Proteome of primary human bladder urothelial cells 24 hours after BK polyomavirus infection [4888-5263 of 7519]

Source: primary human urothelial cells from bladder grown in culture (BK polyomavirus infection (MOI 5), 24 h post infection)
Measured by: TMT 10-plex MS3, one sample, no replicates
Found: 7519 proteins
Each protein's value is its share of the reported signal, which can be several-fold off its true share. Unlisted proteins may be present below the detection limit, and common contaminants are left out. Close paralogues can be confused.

4888. GPAT3: 41 ppm
4889. RPUSD2: 41 ppm
4890. STX16-NPEPL1: 41 ppm
4891. ELAC1: 41 ppm
4892. CHD9: 41 ppm
4893. CCN2: 41 ppm
4894. COMMD4: 41 ppm
4895. CEACAM1: 41 ppm
4896. PHF5A: 41 ppm
4897. HAUS2: 41 ppm
4898. SS18: 41 ppm
4899. KYAT1: 41 ppm
4900. WBP4: 41 ppm
4901. WARS2: 41 ppm
4902. EP300: 41 ppm
4903. SPATA20: 41 ppm
4904. SH3BP5L: 40 ppm
4905. RRN3: 40 ppm
4906. UBA7: 40 ppm
4907. GXYLT1: 40 ppm
4908. ARRDC1: 40 ppm
4909. TOM1L1: 40 ppm
4910. CCDC90B: 40 ppm
4911. DTWD1: 40 ppm
4912. SDK1: 40 ppm
4913. AS3MT: 40 ppm
4914. PLEKHG5: 40 ppm
4915. MED7: 40 ppm
4916. DOHH: 40 ppm
4917. LTBP4: 40 ppm
4918. FARP1: 40 ppm
4919. UNK: 40 ppm
4920. GORAB: 40 ppm
4921. MLF2: 40 ppm
4922. OAS1: 40 ppm
4923. STXBP5: 40 ppm
4924. SIL1: 40 ppm
4925. LGMN: 40 ppm
4926. ADGRA3: 40 ppm
4927. GTDC1: 40 ppm
4928. PLGRKT: 40 ppm
4929. MRPL52: 40 ppm
4930. RILPL2: 40 ppm
4931. CSTF2: 40 ppm
4932. ATP6V0A2: 40 ppm
4933. VTI1A: 40 ppm
4934. CARD10: 40 ppm
4935. ACSF3: 40 ppm
4936. UBE2D3: 40 ppm
4937. MNAT1: 40 ppm
4938. SLC7A1: 40 ppm
4939. FAM118B: 40 ppm
4940. MLLT1: 40 ppm
4941. PICK1: 40 ppm
4942. RDH14: 40 ppm
4943. BCAR3: 40 ppm
4944. PRKCA: 40 ppm
4945. TOX4: 40 ppm
4946. SGSM3: 40 ppm
4947. ARL14EP: 40 ppm
4948. AGO3: 40 ppm
4949. NABP2: 40 ppm
4950. BAG6: 40 ppm
4951. TMEM65: 40 ppm
4952. NID1: 40 ppm
4953. ZNF574: 40 ppm
4954. ZNHIT3: 40 ppm
4955. ALKBH8: 40 ppm
4956. AP4M1: 40 ppm
4957. TAMM41: 39 ppm
4958. EDEM3: 39 ppm
4959. FKBPL: 39 ppm
4960. SELENOF: 39 ppm
4961. ARHGEF17: 39 ppm
4962. MTG2: 39 ppm
4963. ZFP91: 39 ppm
4964. TMEM109: 39 ppm
4965. FAS: 39 ppm
4966. BARD1: 39 ppm
4967. SLC25A40: 39 ppm
4968. TIMP3: 39 ppm
4969. RIMOC1: 39 ppm
4970. S100A13: 39 ppm
4971. ACADSB: 39 ppm
4972. MT-CO2: 39 ppm
4973. CDR2L: 39 ppm
4974. NUP43: 39 ppm
4975. UBE2G2: 39 ppm
4976. PPIP5K1: 39 ppm
4977. FUT5: 39 ppm
4978. CPNE8: 39 ppm
4979. PPP4C: 39 ppm
4980. GTPBP6: 39 ppm
4981. KATNAL1: 39 ppm
4982. PMF1-BGLAP: 39 ppm
4983. PIBF1: 39 ppm
4984. SENP6: 39 ppm
4985. PPP1CA: 39 ppm
4986. ZC3HAV1L: 39 ppm
4987. PAXIP1: 39 ppm
4988. CASKIN2: 39 ppm
4989. WDR59: 39 ppm
4990. SHFL: 39 ppm
4991. SNX17: 39 ppm
4992. POLR1F: 39 ppm
4993. IFFO1: 39 ppm
4994. PRELP: 39 ppm
4995. DUSP11: 39 ppm
4996. MBP: 39 ppm
4997. ACYP1: 39 ppm
4998. MRTFA: 39 ppm
4999. AOX1: 39 ppm
5000. NSMCE4A: 39 ppm
5001. RPF1: 39 ppm
5002. HMGCS2: 39 ppm
5003. MKNK2: 39 ppm
5004. ARFRP1: 39 ppm
5005. CYB5A: 39 ppm
5006. ZNRF2: 39 ppm
5007. SCYL3: 39 ppm
5008. RNGTT: 39 ppm
5009. MTHFR: 39 ppm
5010. MLPH: 39 ppm
5011. LLPH: 39 ppm
5012. KMT5A: 39 ppm
5013. UBQLN1: 39 ppm
5014. CHSY1: 39 ppm
5015. CLCN7: 39 ppm
5016. PIGN: 39 ppm
5017. PACS2: 39 ppm
5018. HMGA2: 39 ppm
5019. SLC25A11: 39 ppm
5020. TTC9C: 39 ppm
5021. USP40: 39 ppm
5022. ARRB2: 39 ppm
5023. FIS1: 38 ppm
5024. TBC1D20: 38 ppm
5025. PHRF1: 38 ppm
5026. ABCC3: 38 ppm
5027. KSR1: 38 ppm
5028. RPP21: 38 ppm
5029. MAPKAPK5: 38 ppm
5030. KIN: 38 ppm
5031. PHLDA3: 38 ppm
5032. RAPGEF2: 38 ppm
5033. CETN3: 38 ppm
5034. ZFAND3: 38 ppm
5035. VPS37C: 38 ppm
5036. FBXO3: 38 ppm
5037. NSUN4: 38 ppm
5038. NEPRO: 38 ppm
5039. IFIT1: 38 ppm
5040. RAB8B: 38 ppm
5041. TBL1X: 38 ppm
5042. APOO: 38 ppm
5043. TOMM22: 38 ppm
5044. ATG14: 38 ppm
5045. MED29: 38 ppm
5046. COA6: 38 ppm
5047. GPATCH11: 38 ppm
5048. DMD: 38 ppm
5049. PLD3: 38 ppm
5050. SOS2: 38 ppm
5051. ARHGAP26: 38 ppm
5052. CDK19: 38 ppm
5053. MRPL14: 38 ppm
5054. PABIR2: 38 ppm
5055. NRDE2: 38 ppm
5056. FMNL1: 38 ppm
5057. MRPL55: 38 ppm
5058. GINS3: 38 ppm
5059. FRMD6: 38 ppm
5060. MACROD1: 38 ppm
5061. RNF146: 38 ppm
5062. POGLUT3: 38 ppm
5063. ETV6: 38 ppm
5064. CPSF4: 38 ppm
5065. PHF21A: 38 ppm
5066. FOXP4: 38 ppm
5067. IFT27: 38 ppm
5068. TANGO6: 38 ppm
5069. GTF2H2: 38 ppm
5070. MEN1: 38 ppm
5071. POLR2L: 38 ppm
5072. SLX9: 38 ppm
5073. TBC1D7: 38 ppm
5074. C8orf33: 38 ppm
5075. ZFPL1: 38 ppm
5076. RNF123: 38 ppm
5077. IFT88: 38 ppm
5078. NDUFAF4: 38 ppm
5079. ZCCHC3: 38 ppm
5080. SLC25A15: 38 ppm
5081. NFYC: 37 ppm
5082. WDR13: 37 ppm
5083. VEZF1: 37 ppm
5084. CHEK2: 37 ppm
5085. PIEZO1: 37 ppm
5086. NR3C1: 37 ppm
5087. FGFR1OP2: 37 ppm
5088. FRA10AC1: 37 ppm
5089. ATG4A: 37 ppm
5090. CELF2: 37 ppm
5091. LSM4: 37 ppm
5092. CEP104: 37 ppm
5093. POLG: 37 ppm
5094. GINS4: 37 ppm
5095. ADPGK: 37 ppm
5096. COPRS: 37 ppm
5097. K7EQZ3: 37 ppm
5098. CTU2: 37 ppm
5099. TMEM30A: 37 ppm
5100. GPBP1: 37 ppm
5101. BOLA1: 37 ppm
5102. RNF135: 37 ppm
5103. NAXD: 37 ppm
5104. RALGAPA2: 37 ppm
5105. CDC26: 37 ppm
5106. LAMP2: 37 ppm
5107. DYRK1A: 37 ppm
5108. TYW5: 37 ppm
5109. CRELD1: 37 ppm
5110. TAF2: 37 ppm
5111. COL7A1: 37 ppm
5112. EXOG: 37 ppm
5113. ZNF512: 37 ppm
5114. MBD4: 37 ppm
5115. TNKS2: 37 ppm
5116. INPP5F: 37 ppm
5117. HUS1: 37 ppm
5118. LHPP: 37 ppm
5119. HEATR5A: 37 ppm
5120. MAPK8IP3: 37 ppm
5121. VAMP7: 37 ppm
5122. METTL13: 37 ppm
5123. EMSY: 37 ppm
5124. THTPA: 37 ppm
5125. PCDH1: 37 ppm
5126. TRAPPC14: 37 ppm
5127. L2HGDH: 37 ppm
5128. GRIP1: 37 ppm
5129. POLE4: 37 ppm
5130. AGTPBP1: 37 ppm
5131. CTBS: 37 ppm
5132. CARNMT1: 37 ppm
5133. WNT7A: 37 ppm
5134. MRPS24: 36 ppm
5135. PRPF38A: 36 ppm
5136. BORCS6: 36 ppm
5137. PTPRJ: 36 ppm
5138. FOXO1: 36 ppm
5139. ZNF24: 36 ppm
5140. CLCN3: 36 ppm
5141. THOC7: 36 ppm
5142. CAP2: 36 ppm
5143. THOC6: 36 ppm
5144. OSTM1: 36 ppm
5145. DNM1: 36 ppm
5146. ZCCHC9: 36 ppm
5147. SNRPC: 36 ppm
5148. GSDMD: 36 ppm
5149. ARMH3: 36 ppm
5150. KMT2C: 36 ppm
5151. SLC39A6: 36 ppm
5152. TNFRSF10D: 36 ppm
5153. TENM4: 36 ppm
5154. ZNF395: 36 ppm
5155. TAF6L: 36 ppm
5156. TMCC3: 36 ppm
5157. TSTD2: 36 ppm
5158. FKBP14: 36 ppm
5159. MTFMT: 36 ppm
5160. NFATC3: 36 ppm
5161. TNK1: 36 ppm
5162. PRR12: 36 ppm
5163. ABL1: 36 ppm
5164. EPHB3: 36 ppm
5165. SLC4A2: 36 ppm
5166. NT5C3B: 36 ppm
5167. NFAT5: 36 ppm
5168. NCAPG2: 36 ppm
5169. ULK1: 36 ppm
5170. POLD2: 36 ppm
5171. TMED5: 36 ppm
5172. SESN2: 36 ppm
5173. DDX19A: 36 ppm
5174. UQCRH: 36 ppm
5175. TSC22D2: 36 ppm
5176. RAB25: 36 ppm
5177. SASS6: 36 ppm
5178. CLGN: 36 ppm
5179. BUD23: 36 ppm
5180. ATP13A2: 36 ppm
5181. LIN7C: 36 ppm
5182. TAF9: 36 ppm
5183. GPSM1: 36 ppm
5184. COX7A2L: 36 ppm
5185. DHRS3: 36 ppm
5186. HDHD2: 36 ppm
5187. TMEM70: 36 ppm
5188. GSPT2: 36 ppm
5189. MCTP2: 36 ppm
5190. ISYNA1: 36 ppm
5191. RBFOX2: 36 ppm
5192. CEP43: 36 ppm
5193. BAD: 36 ppm
5194. HAUS7: 36 ppm
5195. ZNF280C: 36 ppm
5196. SRR: 36 ppm
5197. GPRIN1: 36 ppm
5198. FOXO3: 36 ppm
5199. TRADD: 36 ppm
5200. KMT2D: 36 ppm
5201. ADGRG6: 35 ppm
5202. PNPLA8: 35 ppm
5203. RBM15B: 35 ppm
5204. C11orf54: 35 ppm
5205. ACOT2: 35 ppm
5206. RTN4IP1: 35 ppm
5207. BOLA2: 35 ppm
5208. CMIP: 35 ppm
5209. FEZ2: 35 ppm
5210. SCCPDH: 35 ppm
5211. RNF10: 35 ppm
5212. RAB4A: 35 ppm
5213. HPF1: 35 ppm
5214. GHDC: 35 ppm
5215. DCN: 35 ppm
5216. PFKFB4: 35 ppm
5217. APOE: 35 ppm
5218. DCLK1: 35 ppm
5219. IQSEC2: 35 ppm
5220. MAP2K5: 35 ppm
5221. FADS3: 35 ppm
5222. CISD3: 35 ppm
5223. SHKBP1: 35 ppm
5224. PIGS: 35 ppm
5225. PLXNA2: 35 ppm
5226. CLASRP: 35 ppm
5227. CFL2: 35 ppm
5228. BLTP3B: 35 ppm
5229. TSC2: 35 ppm
5230. ZHX3: 35 ppm
5231. NTAN1: 35 ppm
5232. ERGIC2: 35 ppm
5233. CCDC137: 35 ppm
5234. TRAPPC4: 35 ppm
5235. TCHP: 35 ppm
5236. SAMD1: 35 ppm
5237. POMP: 35 ppm
5238. PEA15: 35 ppm
5239. PRKRIP1: 35 ppm
5240. UAP1L1: 35 ppm
5241. POLE2: 35 ppm
5242. MCL1: 35 ppm
5243. AFG1L: 35 ppm
5244. RAB2A: 35 ppm
5245. ANTXR2: 35 ppm
5246. CARD6: 35 ppm
5247. MAP9: 35 ppm
5248. NADSYN1: 35 ppm
5249. TEFM: 35 ppm
5250. C19orf47: 35 ppm
5251. TXNRD3: 35 ppm
5252. ALMS1: 35 ppm
5253. SPRYD4: 35 ppm
5254. L7N2F9: 35 ppm
5255. INPP5B: 35 ppm
5256. TFAP4: 35 ppm
5257. FUCA1: 35 ppm
5258. DYNLRB1: 34 ppm
5259. SLC6A15: 34 ppm
5260. TYK2: 34 ppm
5261. MAPKAP1: 34 ppm
5262. RRM2B: 34 ppm
5263. TTF1: 34 ppm